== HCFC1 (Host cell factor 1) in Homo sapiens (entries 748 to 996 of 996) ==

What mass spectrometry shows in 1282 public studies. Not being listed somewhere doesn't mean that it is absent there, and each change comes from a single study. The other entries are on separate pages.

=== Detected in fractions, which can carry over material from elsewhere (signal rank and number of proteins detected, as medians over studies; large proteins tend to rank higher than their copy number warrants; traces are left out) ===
* U2OS cells, microtubule-enriched residue — rank 270 of 2800 (1 study)
* foreskin fibroblasts, nucleus — rank 360 of 4500 (1 study)
* fetal cortex cerebroids, soluble ECM fraction — rank 320 of 2800 (1 study)
* RPE1 cells, chromatin — rank 440 of 4600 (1 study)
* BEAS-2B cells, nucleus — rank 390 of 3600 (1 study)
* KOPN-8 cells, cell surface — rank 300 of 2100 (1 study)
* HEK293 cells, nucleoplasm — rank 400 of 3700 (2 studies, 360 to 450)
* BEL-1 cells, cell surface — rank 320 of 2300 (1 study)
* HEK293 cells, soluble fraction — rank 470 of 4300 (1 study)
* SU-DHL-5 cells, chromatin — rank 450 of 3400 (1 study)
* BV-173 cells, cell surface — rank 400 of 2500 (1 study)
* BxPC-3 cells, culture medium — rank 410 of 2600 (1 study)
* HBEC34-KT cells, culture medium — rank 620 of 5000 (1 study)
* kidney organoids, cellular fraction — rank 580 of 4100 (1 study)
* RPMI 8226 cells, cell surface — rank 540 of 3400 (1 study)
* U2OS cells, nucleus — rank 450 of 2300 (2 studies, 380 to 530)
* naive pluripotent stem cells, chromatin — rank 710 of 5600 (1 study)
* LNCaP cells, extracellular vesicles — rank 610 of 3800 (1 study)
* A549 cells, nucleus — rank 380 of 1500 (1 study)
* HD-MB03 cells, nucleus — rank 460 of 2200 (1 study)
* RS4;11 cells, cell surface — rank 520 of 2600 (1 study)
* platelets, secretome — rank 450 of 1900 (1 study)
* SUP-B15 cells, cell surface — rank 500 of 2300 (1 study)
* SEM cells, cell surface — rank 510 of 2400 (1 study)
* HEK293 cells, Sarkosyl-soluble fraction — rank 620 of 3300 (1 study)
* TOM-1 cells, cell surface — rank 530 of 2300 (1 study)
* REH cells, cell surface — rank 530 of 2300 (1 study)
* HNSCC cell lines, culture medium — rank 620 of 3000 (1 study)
* pancreatic cancer cell lines, culture medium — rank 730 of 4100 (1 study)
* HCT116 cells, nucleus — rank 590 of 2700 (3 studies, 130 to 740)
* Jurkat cells, extracellular vesicles — rank 630 of 3100 (2 studies, 470 to 800)
* colorectal cancer cell lines, culture medium — rank 740 of 4100 (1 study)
* U2OS cells, chromatin — rank 710 of 3600 (2 studies, 660 to 750)
* AMO-1 cells, cell surface — rank 620 of 2600 (1 study)
* Expi293F cells, extracellular vesicles — rank 650 of 2900 (1 study)
* fetal cortex cerebroids, insoluble extracellular matrix fraction — rank 610 of 2500 (1 study)
* MDA-MB-231 cells, nucleus — rank 830 of 4600 (1 study)
* pancreatic cancer cell lines, nucleus — rank 660 of 2800 (1 study)
* EBV B lymphoblastoid cells, cell surface — rank 650 of 2700 (1 study)
* HCT116 cells, cytoplasm — rank 710 of 3200 (1 study)
* lung cancer cell lines, culture medium — rank 800 of 4100 (1 study)
* L363 cells, cell surface — rank 680 of 3000 (1 study)
* kidney organoids, extracellular matrix — rank 740 of 3500 (1 study)
* Caco-2 cells, culture medium — rank 570 of 2000 (1 study)
* angular gyrus, sarkosyl-insoluble fraction — rank 1100 of 7500 (1 study)
* RPE1 cells, DNA-protein cross-links — rank 600 of 2200 (1 study)
* BLaER1 cells, chromatin — rank 900 of 4800 (1 study)
* iPSC-derived cardiac fibroblast matrix, decellularized extracellular matrix — rank 980 of 5700 (1 study)
* ARH-77 cells, cell surface — rank 660 of 2500 (1 study)
* MDA-MB-231 cells, sheddome supernatant — rank 610 of 2100 (1 study)
* rhabdomyosarcoma cells, membranes — rank 900 of 4500 (1 study)
* MCF7 cells, extracellular vesicles — rank 700 of 2600 (1 study)
* SK-BR-3 cells, membranes — rank 670 of 2500 (1 study)
* HEK293 cells, polysome fractions 11-20 — rank 660 of 2300 (1 study)
* PC-3 cells, extracellular vesicles — rank 830 of 3600 (1 study)
* MDS-L cells, nucleus — rank 700 of 2400 (1 study)
* MEG-01 cells, secretome — rank 690 of 2300 (1 study)
* cancer-associated fibroblasts, culture medium — rank 930 of 4100 (1 study)
* LS1034 cells, culture medium — rank 1100 of 5700 (1 study)
* HEK293T cells, microsomes — rank 1200 of 6400 (1 study)
* engineered vascular tissue, ECM-enriched extract (guanidine) — rank 1300 of 7800 (1 study)
* glioblastoma cells, mitochondria-associated membranes — rank 1400 of 7500 (1 study)
* NCCIT cells, membranes — rank 940 of 3400 (1 study)
* Huh7 cells, cytoplasm — rank 1300 of 5700 (1 study)
* engineered vascular tissue, soluble extract — rank 1800 of 8100 (1 study)
* fibroblasts, organelles — rank 1700 of 6700 (1 study)
* fibroblasts, cytosol — rank 1600 of 6100 (1 study)
* fibroblasts, organelles (Homo sapiens with Murine respirovirus) — rank 1800 of 6700 (1 study)
* fibroblasts, cytosol (Homo sapiens with Murine respirovirus) — rank 1700 of 5900 (1 study)
* cerebral cortex, microvessels — rank 1800 of 6100 (1 study)

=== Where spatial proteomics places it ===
* nucleus — U2OS cells, NCI-H1568 cells, NCI-H1975 cells, NCI-H2009 cells, NCI-H727 cells, liver, HEK293 cells, SGBS adipocytes, SGBS preadipocytes, THP-1 cells, iNeurons, CFBE41o- cells
* nucleosol — HCC827 cells, MCF7 cells, NCI-H322 cells

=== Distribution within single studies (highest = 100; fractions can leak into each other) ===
* Kupffer cells 100, liver sinusoidal endothelial cells 37, hepatic stellate cells 23, hepatocytes 18
* embryonic stem cells 100, embryoid bodies 84, foreskin fibroblasts 57
* A375 cells 100, RPMI-7951 cells 71, SK-MEL-1 cells 64, G-361 cells 54, down to SK-MEL-3 cells 46
* fractions of trophectoderm stem cells: whole 100
* stromal vascular fraction 100, white adipose tissue 39, adipocytes 27
* PH5CH-LTm cells 100, PH5CM-LTb1 cells 94, PH5CH cells 80, HuH-1 cells 74, down to Huh-6 cells 44
* GIN8 cells 100, GIN31 cells 99, GIN28 cells 59, astrocytes 41
* fractions of neural stem cells: nucleus 100, whole 48, cytosol 45
* fractions of HEK293T cells: whole 100, microsomes 65, REEP5-positive ER membrane vesicles 46
* fractions of MDA-MB-231 cells: small extracellular vesicles 100, large extracellular vesicles 34, blebbisomes 27, motile vesicles 25

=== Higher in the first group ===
* BT-549 triple-negative breast cancer cells vs non-tumorigenic MCF-10A cells — human BT-549 breast cancer cells vs human MCF-10A breast epithelial cells — 1.9-fold (n=9)
* active eosinophilic esophagitis vs controls without active disease — esophageal biopsies from people — 1.8-fold (n=15)
* heat shock vs control — crude chromatin fraction of human HEK293 cells — 2.2-fold (n=3)
* heat shock followed by recovery vs control — crude chromatin fraction of human HEK293 cells — 1.6-fold (n=3)
* HNF4A DNA-binding domain deletion vs wild type, at day 9 — hepatic progenitor cells (day 9 of differentiation) derived from human embryonic stem cells — 1.5-fold (n=4)
* iPSC 201B7 vs parental dermal fibroblasts — human induced pluripotent stem cells 201B7 vs human dermal fibroblasts HDF1388 in culture — 2.7-fold (n=3)
* JC polyomavirus infection (day 14) vs mock infection — small extracellular vesicles from the supernatant of human iPSC-derived astrocytes — 2.3-fold (n=4)
* hepatocellular carcinoma tumor vs adjacent non-tumor tissue — liver tissue from patients with hepatocellular carcinoma — 2.7-fold (n=124)
* hepatocellular carcinoma tumor vs matched adjacent non-tumor tissue — liver tissue of hepatocellular carcinoma patients — 1.8-fold (n=8)
* severe alcohol-related hepatitis vs healthy liver — RIPA-soluble protein fraction of human liver tissue — 1.8-fold (n=11)
* 100 nM crenolanib vs DMSO control — extracellular vesicles secreted by human MOLM-14 acute myeloid leukemia cells — 1.5-fold (n=3)
* 10 nM crenolanib plus 50 nM HPI-1 vs DMSO control — extracellular vesicles secreted by human MOLM-14 acute myeloid leukemia cells — 1.5-fold (n=3)
* acinar cell carcinoma vs normal — formalin-fixed paraffin-embedded pancreas tissue from people — 2.2-fold (n=9)
* pancreatoblastoma vs normal — formalin-fixed paraffin-embedded pancreas tissue from people — 2.6-fold (n=9)
* 5 uM brequinar (24 h) vs DMSO — human PaTu-8988T pancreatic cancer cells — 1.3-fold (n=3)
* 2 days after wounding vs 1 day after wounding — full-thickness skin biopsies from leg wounds of healthy older adults — 1.7-fold (n=14)
* 7 days after wounding vs 1 day after wounding — full-thickness skin biopsies from leg wounds of healthy older adults — 1.5-fold (n=14)
* periprosthetic joint infection vs non-infectious arthroplasty failure — sonicate fluid from arthroplasty components removed at revision surgery from people — 1.6-fold (n=24)
* TNF plus Smac mimetic plus IDN-6556 (7 h) vs untreated — culture supernatant of human U937 cells — 1.6-fold (n=4)

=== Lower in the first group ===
* CR-1-31-B (10 nM, 36 h) vs DMSO — human A375 melanoma cells — 1.6-fold (n=4)
* CR-1-31-B (10 nM, 36 h) vs DMSO — BRAF-inhibitor-resistant human A375R melanoma cells selected with PLX4032 — 1.5-fold (n=4)
* actinomycin D + nutlin-3a vs untreated — human A549 lung carcinoma cells (lysate) — 2-fold (n=3)
* EBV infection (4 days) vs uninfected — primary B cells isolated from human peripheral blood and cultured — 1.6-fold (n=3)
* EBV infection (7 days) vs uninfected — primary B cells isolated from human peripheral blood and cultured — 1.7-fold (n=3)
* EBV infection (14 days) vs uninfected — primary B cells isolated from human peripheral blood and cultured — 1.8-fold (n=3)
* EBV infection (28 days) vs uninfected — primary B cells isolated from human peripheral blood and cultured — 1.9-fold (n=3)
* 96 h after BCR stimulation vs before stimulation — primary chronic lymphocytic leukemia B cells from peripheral blood of patients, cultured ex vivo — 1.6-fold (n=6)
* cortical organoids (IDMA medium) vs undifferentiated iPSCs — 10-week cortical organoids differentiated from human induced pluripotent stem cells vs human induced pluripotent stem cells (UCLiOO017-A-1 line) — 1.7-fold (n=3)
* cortical organoids (BrainPhys medium) vs undifferentiated iPSCs — 10-week cortical organoids differentiated from human induced pluripotent stem cells vs human induced pluripotent stem cells (UCLiOO017-A-1 line) — 4.1-fold (n=3)
* 3D bioreactor vs 2D plate culture, supermeres — conditioned medium of human DiFi colorectal cancer cells — 5.8-fold (n=3)
* 5 µM FRB44 vs untreated — patient-derived GNS166 glioma stem cells cultured as adherent neural stem cell cultures — 2.2-fold (n=4)
* 5 µM FRB56 vs untreated — patient-derived GNS166 glioma stem cells cultured as adherent neural stem cell cultures — 2.1-fold (n=4)
* CSC-enriched spheroids in serum-free 3D culture vs adherent parental cells in serum-containing medium — human HCT116 colorectal cancer cells — 1.7-fold (n=3)
* day 12 of hepatogenic differentiation vs day 0 undifferentiated — human induced pluripotent stem cells undergoing hepatogenic differentiation — 2.3-fold (n=4)
* HNF4A SUMO consensus motif mutant (K365R, D367A) vs wild type, at day 9 — hepatic progenitor cells (day 9 of differentiation) derived from human embryonic stem cells — 1.8-fold (n=4)
* venetoclax-azacitidine resistant subline vs parental — human HL-60 acute myeloid leukemia cells — 3.1-fold (n=4)
* ionizing radiation-induced senescence vs proliferating cells — human hTERT RPE-1 retinal pigment epithelial cells — 2.7-fold (n=4)
* 5 uM alpha-amanitin (24 h) vs DMSO control — secretome (conditioned medium) of human Huh-7 cells — 7.4-fold (n=2)
* Inflachromene (5 days) vs untreated — proliferative early-passage human IMR90 lung fibroblasts — 1.8-fold (n=3)
* DMAG-17 (3 days) vs untreated — proliferative early-passage human IMR90 lung fibroblasts — 1.7-fold (n=3)
* induced hepatocytes vs iPSCs, both control — induced hepatocytes differentiated from human iPSCs in culture vs human induced pluripotent stem cells — 1.8-fold (n=5)
* Ngn2-induced neurons (18 days) vs hiPSCs — human hiPSC-derived Ngn2-induced neurons vs human hiPSCs — 1.6-fold (n=2)
* 9 days of differentiation vs undifferentiated iPSCs — human iPSC-derived NGN2-induced glial-free excitatory neurons (igNeurons) differentiated from iPSCs — 2.1-fold (n=3)
* day 40 neurons vs undifferentiated iPSCs — human iPSC-derived NGN2-induced glial-free excitatory neurons (igNeurons) differentiated from iPSCs — 5.3-fold (n=3)
* day 7 of neuronal induction vs undifferentiated iPSCs — human iPSC-derived cells carrying doxycycline-inducible NGN2, cultured feeder-free — 1.6-fold (n=3)
* day 14 of neuronal induction vs undifferentiated iPSCs — human iPSC-derived cells carrying doxycycline-inducible NGN2, cultured feeder-free — 1.9-fold (n=3)
* pro-fibrotic conditions (no bFGF, higher seeding density) vs control (bFGF) — decellularized extracellular matrix deposited by iPSC-derived cardiac fibroblasts — 2-fold (n=3)
* day 60 vs day 5 of maturation, wild type — human iPSC-derived cardiomyocytes — 3.6-fold (n=3)
* day 60 vs day 5 of maturation, cTnC D65A mutant — human iPSC-derived cardiomyocytes — 2.8-fold (n=3)
* iPSC-derived endothelial cells (day 21) vs undifferentiated iPSCs — human iPSC-derived endothelial cells vs human induced pluripotent stem cells — 2-fold (n=3)
* day 17 of differentiation vs day 0 — human induced pluripotent stem cells differentiated into keratinocytes in culture — 1.7-fold (n=5)
* day 14 of neuronal differentiation vs undifferentiated iPSCs — human KOLF2.1J iPSCs differentiated into neurons in culture — 1.6-fold (n=5)
* day 21 of neuronal differentiation vs undifferentiated iPSCs — human KOLF2.1J iPSCs differentiated into neurons in culture — 1.8-fold (n=5)
* day 28 of neuronal differentiation vs undifferentiated iPSCs — human KOLF2.1J iPSCs differentiated into neurons in culture — 2.2-fold (n=5)
* day 5 vs day 3 of doxycycline-induced NGN3 differentiation — human NGN3-inducible iPSC-derived neurons (NGN3m line) differentiated in culture — 1.6-fold (n=3)
* day 4 of differentiation vs day 0 iPSCs — human Ff-I01 iPSCs differentiated into hepatocyte-like cells in 2D culture — 1.5-fold (n=2)
* day 9 of differentiation vs day 0 iPSCs — human Ff-I01 iPSCs differentiated into hepatocyte-like cells in 2D culture — 1.3-fold (n=3)
* day 11 of differentiation vs day 0 iPSCs — human Ff-I01 iPSCs differentiated into hepatocyte-like cells in 2D culture — 1.6-fold (n=3)
* day 13 of differentiation vs day 0 iPSCs — human Ff-I01 iPSCs differentiated into hepatocyte-like cells in 2D culture — 1.9-fold (n=3); this study has 2 more such comparisons
* apical-out suspension culture vs Matrigel culture, both in differentiation medium for 6 days — human jejunal enteroids derived from adult stem cells — 1.8-fold (n=4)
* imatinib-resistant ImR vs parental K562, both drug-free — human K562 chronic myeloid leukemia cells and their imatinib-resistant derivative ImR — 1.4-fold (n=4)
* fibrotic honeycomb airways vs non-fibrotic control airways — airway cells laser-microdissected from human lung tissue sections — 1.6-fold (n=6)
* M1 macrophages vs monocytes — monocyte-derived myeloid cells from healthy human blood donors vs monocytes from healthy human blood donors — 1.8-fold (n=3)
* M2 macrophages vs monocytes — monocyte-derived myeloid cells from healthy human blood donors vs monocytes from healthy human blood donors — 2.3-fold (n=3)
* STARD7 shRNA knockdown vs control shRNA — human MCF7 breast cancer cells — 1.6-fold (n=3)
* palbociclib (7 days) vs DMSO, in serum-containing medium — human MDA-MB-231 breast cancer cells — 1.7-fold (n=2)
* palbociclib (7 days) vs DMSO, serum-free medium for the last 24 h — human MDA-MB-231 breast cancer cells — 1.6-fold (n=3)
* day 8 vs day 0 of neuronal induction, 2D culture — human ReNcell neural stem cells differentiated into neurons — 1.4-fold (n=2)
* day 18 vs day 0 of neuronal induction, 2D culture — human ReNcell neural stem cells differentiated into neurons — 1.8-fold (n=2)
* day 8 vs day 0 of neuronal induction, 3D culture — human ReNcell neural stem cells differentiated into neurons — 1.4-fold (n=2)
* day 18 vs day 0 of neuronal induction, 3D culture — human ReNcell neural stem cells differentiated into neurons — 1.5-fold (n=2)
* palbociclib 6 days vs 2 days — human RPE1 cells arrested in G1 with palbociclib — 1.3-fold (n=3)
* palbociclib alone (enlarged) vs palbociclib plus Torin1 for 6 days — human RPE1 cells arrested in G1 with palbociclib — 1.4-fold (n=3)
* PMA-differentiated M0 macrophages vs undifferentiated THP-1 monocytes — PMA-differentiated human THP-1 macrophages vs human THP-1 cells — 1.8-fold (n=3)
* DON plus prostratin vs untreated — human U937 promonocytic cells — 1.3-fold (n=3)
* aging vs control — human WI-38 fibroblast cells — 2.6-fold

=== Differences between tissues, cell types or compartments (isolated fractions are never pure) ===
* primary adipocytes vs stromal vascular fraction — Homo sapiens — 3.7-fold lower (n=7)
* nucleus vs cytosol, resting cells — Homo sapiens CD4+ T cells — 2.9-fold higher (n=3)
* nucleus vs cytoplasm in mock-infected cells — Homo sapiens cultured cells — 3.1-fold higher (n=4)
* fibroblasts vs iPSCs — Homo sapiens — 1.4-fold lower (n=3)
* foreskin fibroblasts vs H9 embryonic stem cells — Homo sapiens — 1.6-fold lower (n=3)
* foreskin fibroblasts vs HS980 embryonic stem cells — Homo sapiens — 1.8-fold lower (n=3)
* nuclear vs cytoplasmic fraction, mock-infected — Homo sapiens foreskin fibroblasts — 12-fold higher (n=3)
* nuclear fraction vs cytoplasmic fraction — Homo sapiens HEK293F cells — 8.3-fold higher (n=4)
* microsomes vs cell lysate — human HEK293T cells expressing cleavable epitope-tagged REEP5 — 1.6-fold lower (n=3)
* microsomes vs cell lysate — human HEK293T cells expressing cleavable epitope-tagged SEC61b — 1.5-fold lower (n=3)
* Huh-7 Lunet hepatoma cells vs HEK293 cells — Homo sapiens — 1.9-fold lower (n=4)
* HUVECs vs iPSCs — Homo sapiens — 2.2-fold lower (n=3)
* neurites vs somata, wild-type ZNF804A — Homo sapiens iPSC-derived cortical neurons — 2.4-fold lower (n=5)
* KURAMOCHI vs NIHOVCAR3 cells — Homo sapiens — 1.6-fold lower (n=6)
* CD44-negative GLAST-negative oligodendrocyte-like cells vs CD44-positive GLAST-positive astrocyte-like cells — sorted cells of the IDH1-mutant astrocytoma-derived line LGG275 after growth factor withdrawal — 1.8-fold higher (n=3)
* low-density vs normal-density neutrophils, both after surgery — Homo sapiens — 2.3-fold higher (n=4)
* MoVes vs small EVs — extracellular vesicles from human MDA-MB-231 breast cancer cells — 3.9-fold lower (n=3)
* monocytes vs CD8+ T cells — Homo sapiens — 1.9-fold lower (n=4)
* nucleus vs whole cell input — human neural stem cells — 2.1-fold higher (n=4)
* nucleus vs cytosol — human neural stem cells — 2.2-fold higher (n=4)
* PC3 vs 22RV1 cells, both vehicle controls in full medium — Homo sapiens — 1.7-fold lower (n=2)
* SCC-25 cells vs HSC-6 cells — Homo sapiens — 1.6-fold lower (n=3)
* skull vs pelvis — Homo sapiens — 1.7-fold lower (n=15)
* extruded nanovesicles vs whole cell lysate — Homo sapiens trophectoderm stem cells — 6-fold lower (n=5)
* whole adipose tissue vs stromal vascular fraction — Homo sapiens — 2.4-fold lower (n=7)

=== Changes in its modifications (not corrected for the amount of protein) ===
* K713 acetylation (P51610): MS-275 (3 µM, 24 h) vs untreated — human HAP1 cells — 1.5-fold lower (n=3)
* S1205 phosphorylation (P51610): 10% serum (10 min) vs untreated — human cardiac myocytes (HCM) in culture — 3.1-fold lower (n=4)
* S1205 phosphorylation (P51610): activation for 6 h vs unstimulated — human Jurkat T cells — 1.8-fold lower (n=3)
* S1205 phosphorylation (P51610): vvDD-IL2 vaccinia virus infection vs mock — human PANC-1 pancreatic carcinoma cells — 1.4-fold higher (n=4)
* S1205 phosphorylation (P51610): copanlisib plus subasumstat (24 h) vs vehicle control (24 h) — human pancreatic ductal adenocarcinoma cells — 1.5-fold higher (n=3)
* S1205 phosphorylation (P51610): USP7 inhibitor (2 h) vs untreated — human retinal pigment epithelial cells — 2.4-fold higher (n=3)
* S1205 phosphorylation (P51610): USP7 inhibitor (4 h) vs untreated — human retinal pigment epithelial cells — 3.5-fold higher (n=2)
* S1205 phosphorylation (P51610): okadaic acid vs untreated — human retinal pigment epithelial cells — 1.4-fold higher (n=3)
* S1222 phosphorylation (P51610): 30 min anti-IgM stimulation vs unstimulated, both with DMSO solvent — human BL-2 Burkitt lymphoma cells — 1.6-fold lower (n=2)
* S1507 phosphorylation (P51610): CT45 siRNA vs control siRNA, untreated — human 59M ovarian cancer cells — 1.9-fold lower (n=4)
* S1507 phosphorylation (P51610): Salmonella infection (2 h) vs uninfected — human HCT116 cells — 2.8-fold lower (n=3)
* S1507 phosphorylation (P51610): cisplatin for 24 h vs untreated, V5 control cells — human OVCAR5 ovarian cancer cells — 1.6-fold lower (n=4)
* S1507 phosphorylation (P51610): cisplatin for 24 h vs untreated, V5-CT45 cells — human OVCAR5 ovarian cancer cells — 1.7-fold lower (n=4)
* S1507 phosphorylation (P51610): DYRK1A(WT)-SFB overexpression vs parental — human RPE-1 retinal pigment epithelial cells — 1.5-fold lower (n=4)
* S1507 phosphorylation (P51610): kinase-dead DYRK1A(K188R)-SFB vs wild-type DYRK1A-SFB overexpression — human RPE-1 retinal pigment epithelial cells — 1.5-fold higher (n=4)
* S1507 phosphorylation (P51610): SCF (8 min) vs untreated — human skin-derived mast cells cultured from skin — 2-fold higher (n=3)
* S1507 phosphorylation (P51610): SCF (30 min) vs untreated — human skin-derived mast cells cultured from skin — 3.5-fold higher (n=3)
* S1507 phosphorylation (P51610): SCF (8 min) vs untreated — human skin-derived mast cells cultured from foreskin tissue — 2-fold higher (n=3)
* S1507 phosphorylation (P51610): SCF (30 min) vs untreated — human skin-derived mast cells cultured from foreskin tissue — 3.5-fold higher (n=3)
* S1507 phosphorylation (P51610): MRTX1257 (72 h) vs DMSO — human SW837 colorectal cancer cells — 1.3-fold lower (n=4)
* S1507 phosphorylation (P51610): longdaysin (10 µM, 48 h) vs DMSO — human U2OS cells — 2.3-fold lower (n=3)
* S2019 phosphorylation (P51610): vvDD-IL2 vaccinia virus infection vs mock — human PANC-1 pancreatic carcinoma cells — 1.4-fold lower (n=4)
* S2019 phosphorylation (P51610): kinase-dead DYRK1A(K188R)-SFB vs wild-type DYRK1A-SFB overexpression — human RPE-1 retinal pigment epithelial cells — 1.4-fold lower (n=4)
* S2019 phosphorylation (P51610): 4 days vs 0 min of differentiation — human pluripotent stem cells differentiating into cerebral organoids — 1.6-fold lower (n=4)
* S2019 phosphorylation (P51610): 8 days vs 0 min of differentiation — human pluripotent stem cells differentiating into cerebral organoids — 1.9-fold lower (n=4)
* S2019 phosphorylation (P51610): LB-100 (4 µM, 12 h) vs untreated — human SW-480 colorectal adenocarcinoma cells — 2.6-fold lower (n=4)
* S2020 phosphorylation (P51610): vvDD-IL2 vaccinia virus infection vs mock — human PANC-1 pancreatic carcinoma cells — 1.4-fold lower (n=4)
* S2020 phosphorylation (P51610): kinase-dead DYRK1A(K188R)-SFB vs wild-type DYRK1A-SFB overexpression — human RPE-1 retinal pigment epithelial cells — 1.5-fold lower (n=4)
* S2020 phosphorylation (P51610): 4 days vs 0 min of differentiation — human pluripotent stem cells differentiating into cerebral organoids — 1.6-fold lower (n=4)
* S2020 phosphorylation (P51610): 8 days vs 0 min of differentiation — human pluripotent stem cells differentiating into cerebral organoids — 1.9-fold lower (n=4)
* S2020 phosphorylation (P51610): LB-100 (4 µM, 12 h) vs untreated — human SW-480 colorectal adenocarcinoma cells — 3.9-fold lower (n=4)
* S3 phosphorylation (P51610): MRTX1257 (24 h) vs DMSO — human NCI-H358 lung cancer cells — 1.6-fold higher (n=4)
* S411 phosphorylation (P51610): DYRK1B-SFB overexpression (doxycycline, 36 h) vs DYRK1B control line — human RPE1 epithelial cells — 1.8-fold higher (n=2)
* S598 phosphorylation (P51610): 10% serum (10 min) vs untreated — human cardiac myocytes (HCM) in culture — 4.3-fold higher (n=4)
* S598 phosphorylation (P51610): 10% serum (10 min) vs untreated — human DLD-1 cells — 1.6-fold higher (n=4)
* S598 phosphorylation (P51610): Salmonella infection (30 min) vs uninfected — human HCT116 cells — 2.1-fold higher (n=3)
* S598 phosphorylation (P51610): Salmonella infection for 2 h vs 30 min — human HCT116 cells — 1.9-fold lower (n=3)
* S598 phosphorylation (P51610): 10% serum (10 min) vs untreated — human ML-1 cells — 1.7-fold higher (n=4)
* S598 phosphorylation (P51610): okadaic acid vs untreated — human retinal pigment epithelial cells — 1.7-fold higher (n=3)
* S598 phosphorylation (P51610): DYRK1B-SFB overexpression (doxycycline, 36 h) vs DYRK1B control line — human RPE1 epithelial cells — 1.7-fold lower (n=2)
* S598 phosphorylation (P51610): SCF (8 min) vs untreated — human skin-derived mast cells cultured from skin — 3.4-fold higher (n=3)
* S598 phosphorylation (P51610): SCF (30 min) vs untreated — human skin-derived mast cells cultured from skin — 4-fold higher (n=3)
* S598 phosphorylation (P51610): SCF (8 min) vs untreated — human skin-derived mast cells cultured from foreskin tissue — 3.4-fold higher (n=3)
* S598 phosphorylation (P51610): SCF (30 min) vs untreated — human skin-derived mast cells cultured from foreskin tissue — 4-fold higher (n=3)
* S598 phosphorylation (P51610): LB-100 (4 µM, 12 h) vs untreated — human SW-480 colorectal adenocarcinoma cells — 1.5-fold higher (n=4)
* S6 phosphorylation (P51610): hypoxia and glucose deprivation vs normoxia and glucose-replete — human 5637 bladder cancer cells — 4-fold higher (n=3)
* S6 phosphorylation (P51610): 10% serum (10 min) vs untreated — human cardiac myocytes (HCM) in culture — 2.1-fold lower (n=4)
* S6 phosphorylation (P51610): Salmonella infection (30 min) vs uninfected — human HCT116 cells — 1.6-fold higher (n=3)
* S6 phosphorylation (P51610): Salmonella infection (2 h) vs uninfected — human HCT116 cells — 1.7-fold higher (n=3)
* S6 phosphorylation (P51610): 10% serum (10 min) vs untreated — human ML-1 cells — 1.9-fold lower (n=4)
* S6 phosphorylation (P51610): cisplatin for 24 h vs untreated, V5-CT45 cells — human OVCAR5 ovarian cancer cells — 1.9-fold lower (n=4)
* S666 phosphorylation (P51610): 10% serum (10 min) vs untreated — human cardiac myocytes (HCM) in culture — 1.7-fold higher (n=4)
* S666 phosphorylation (P51610): Salmonella infection (30 min) vs uninfected — human HCT116 cells — 4.3-fold higher (n=3)
* S666 phosphorylation (P51610): Salmonella infection (2 h) vs uninfected — human HCT116 cells — 2.2-fold higher (n=3)
* S666 phosphorylation (P51610): Salmonella infection for 2 h vs 30 min — human HCT116 cells — 1.9-fold lower (n=3)
* S666 phosphorylation (P51610): monkeypox virus infection (24 h) vs mock — human foreskin fibroblast HFF-1 cells — 2.6-fold higher (n=5)
* S666 phosphorylation (P51610): activation for 6 h vs unstimulated — human Jurkat T cells — 2.3-fold lower (n=3)
* S666 phosphorylation (P51610): activation for 18 h vs unstimulated — human Jurkat T cells — 1.6-fold lower (n=3)
* S666 phosphorylation (P51610): vvDD-IL2 vaccinia virus infection vs mock — human PANC-1 pancreatic carcinoma cells — 1.3-fold higher (n=4)
* S666 phosphorylation (P51610): kinase-dead DYRK1A(K188R)-SFB vs wild-type DYRK1A-SFB overexpression — human RPE-1 retinal pigment epithelial cells — 2-fold higher (n=4)
* S666 phosphorylation (P51610): 8 days vs 0 min of differentiation — human pluripotent stem cells differentiating into cerebral organoids — 1.3-fold lower (n=4)
* S666 phosphorylation (P51610): lipid-tethered Siglec-9 glycopolypeptide vs vehicle, both with LPS for 5 min — CMAS knockout THP-1 macrophages stimulated with LPS — 5.2-fold higher (n=3)
* S666 phosphorylation (P51610): thapsigargin (1 h) vs DMSO control — human U2OS cells — 2.1-fold lower (n=4)
* T408 phosphorylation (P51610): 10% serum (10 min) vs untreated — human DLD-1 cells — 34-fold higher (n=4)
* T413 phosphorylation (P51610): 10% serum (10 min) vs untreated — human DLD-1 cells — 18-fold higher (n=4)
* T413 phosphorylation (P51610): 10% serum (10 min) vs untreated — human ML-1 cells — 26-fold higher (n=4)